# IARS2 – Isoleucine--tRNA ligase, mitochondrial, Macaca mulatta

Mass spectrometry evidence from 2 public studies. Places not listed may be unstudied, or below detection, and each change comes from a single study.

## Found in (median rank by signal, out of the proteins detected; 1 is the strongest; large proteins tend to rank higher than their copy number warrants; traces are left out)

- primary visual cortex | rank 210 of 1200 (1 study)
- adrenal gland | rank 680 of 7100 (1 study)
- kidney | rank 700 of 5900 (1 study)
- heart | rank 550 of 3300 (1 study)
- superior temporal gyrus | rank 880 of 6000 (1 study)
- supramarginal gyrus | rank 920 of 6200 (1 study)
- hypothalamus | rank 970 of 6100 (1 study)
- pancreas | rank 920 of 5300 (1 study)
- hippocampus | rank 980 of 5800 (1 study)
- frontal pole | rank 1100 of 6000 (1 study)
- cecum | rank 1100 of 6500 (1 study)
- liver | rank 1000 of 4900 (1 study)
- entorhinal cortex | rank 560 of 1300 (1 study)
- dorsolateral prefrontal cortex | rank 540 of 1100 (1 study)
- stomach | rank 1400 of 6600 (1 study)
- skeletal muscle | rank 780 of 2000 (1 study)
- skin of back | rank 1300 of 5300 (1 study)
- ileocecum | rank 1300 of 5300 (1 study)
- pituitary gland | rank 1500 of 7200 (1 study)
- fallopian tube | rank 1500 of 6400 (1 study)
- thyroid gland | rank 1400 of 5000 (1 study)
- thymus | rank 1600 of 6800 (1 study)
- spleen | rank 1600 of 6400 (1 study)
- ovary | rank 1400 of 4400 (1 study)
- lung | rank 1700 of 6200 (1 study)
- duodenum | rank 1700 of 5900 (1 study)
- femoral artery | rank 1400 of 3500 (1 study)
- carotid artery | rank 1600 of 4500 (1 study)
- uterus | rank 1700 of 4800 (1 study)
- facial skin | rank 1500 of 3400 (1 study)
- femoral vein | rank 1600 of 3300 (1 study)
- aortic arch | rank 2400 of 4800 (1 study)